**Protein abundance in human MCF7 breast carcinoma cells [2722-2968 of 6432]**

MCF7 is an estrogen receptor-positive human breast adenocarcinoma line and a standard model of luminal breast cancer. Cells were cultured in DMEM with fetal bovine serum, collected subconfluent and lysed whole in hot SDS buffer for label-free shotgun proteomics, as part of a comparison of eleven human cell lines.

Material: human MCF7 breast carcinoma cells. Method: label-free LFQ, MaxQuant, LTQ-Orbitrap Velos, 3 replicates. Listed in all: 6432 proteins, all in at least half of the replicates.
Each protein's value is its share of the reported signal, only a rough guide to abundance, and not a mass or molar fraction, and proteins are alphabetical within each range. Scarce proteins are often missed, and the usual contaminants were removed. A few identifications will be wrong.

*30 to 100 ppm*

• AAAS
• AAGAB
• ABHD10
• ADRM1
• AHCTF1
• AK3
• ALDH16A1
• ANAPC7
• ANKLE2
• ANXA3
• APIP
• APPBP2
• ARHGEF7
• ARPC1A
• ATP13A1
• ATP9A
• BAG1
• BLMH
• BNIP1
• BORCS5
• BRD2
• BRI3BP
• BTAF1
• C11orf68
• C6orf120
• C9orf78
• CARHSP1
• CASP8
• CBFB
• CCDC12
• CCDC25
• CD63
• CDC73
• CDK11B
• CDV3
• CEP97
• CERT1
• CFDP1
• CIAO2B
• CISD1
• CLIP1
• CNN2
• CNOT7
• COG1
• CORO1A
• CWC22
• CXorf38
• DCAF11
• DCK
• DCTN3
• DDX28
• DDX49
• DIP2B
• DMAP1
• DNAAF5
• DOCK4
• DR1
• DYNLL1
• DYNLL2
• EIF4G3
• ENO2
• EPC1
• EPHB4
• EWSR1
• EXOSC8
• FAM162A
• FAM3C
• FBXO22
• FIBP
• FOXP4
• GMPR2
• GNL3L
• GOSR2
• GPKOW
• HBS1L
• HDHD3
• HELZ
• HERC2
• HERC4
• HMGA1
• HTT
• INTS10
• INTS2
• INTS8
• INTS9
• IRS1
• ITGB5
• JAGN1
• JMJD6
• JPT2
• KAT8
• KIF21A
• KIN
• KLC4
• KMT2A
• L1CAM
• LACTB2
• LAMTOR2
• LBR
• LEMD3
• LEO1
• LGALS8
• LRCH3
• LRRC1
• LRRC40
• LSR
• MAEA
• MAN2B1
• MAP1S
• MAVS
• METTL15
• METTL16
• MIA3
• MRPL22
• MRPL47
• MRPL50
• MRPL58
• MRPL9
• MRPS2
• MRPS25
• MSH3
• MYO18A
• MYO5B
• NCBP2
• NCDN
• NCK1
• NDUFB4
• NDUFB8
• NECTIN2
• NFKB2
• NFYA
• NHLRC2
• NIF3L1
• NIPBL
• NOB1
• NT5DC3
• NUDT15
• NUDT2
• NUDT4
• NUFIP2
• NUP58
• ORC4
• OTULIN
• PACSIN3
• PAWR
• PCNX3
• PDCD5
• PEX3
• PHAX
• PIK3R4
• PKN2
• PLOD1
• POLA1
• POLDIP2
• POLE2
• POLR3C
• POLR3D
• PPFIBP1
• PPME1
• PPP1R10
• PPP1R11
• PPP2R5C
• PPP4R3A
• PRPF38B
• PRRC2B
• PTDSS1
• PUM2
• QPCTL
• RABEPK
• RABL6
• RANBP6
• RBBP5
• RBBP9
• RBM22
• RNASET2
• ROCK1
• RPS26/RPS26P11
• SBNO1
• SCYL2
• SKIC2
• SLC12A4
• SLC12A9
• SLC5A3
• SLK
• SMAP
• SMARCD1
• SMARCD2
• SMG6
• SNAP29
• SPECC1
• SPG7
• SPINT2
• SPRYD4
• SRP19
• SRRM1
• SRSF2
• SRSF3
• SSR1
• STK4
• STOM
• STRN
• STXBP1
• SUMO1
• SUPV3L1
• SURF2
• SYTL2
• TAP1
• TAX1BP3
• TBC1D10A
• TBC1D10B
• TIMM17A
• TMSB4X
• TRA2A
• TRIM56
• TRMT112
• TSEN15
• TSPYL1
• TTC19
• TTC39A
• TTPAL
• TXNDC12
• UBFD1
• UBR2
• URB2
• USP36
• USP4
• UTP25
• VAMP7
• VIPAS39
• VPS25
• VWA8
• WDR11
• WDR4
• WDR44
• WDR74
• XPNPEP3
• XPO6
• XXYLT1
• YJU2
• YLPM1
• YOD1
• ZC3H11A
• ZCCHC8
• ZHX2
• ZHX3
• ZMAT2
• ZPR1